# LOC100273659 (Glutathione reductase), Zea mays

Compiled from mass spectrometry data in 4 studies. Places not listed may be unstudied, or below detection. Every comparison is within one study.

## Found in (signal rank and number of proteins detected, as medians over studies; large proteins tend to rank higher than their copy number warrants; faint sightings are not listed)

  root (Zea mays with Herbaspirillum seropedicae); #82 of 1000 (1 study)
  root; #110 of 1000 (2 studies, 63 to 150)
  leaf; #280 of 1500 (3 studies, 280 to 690)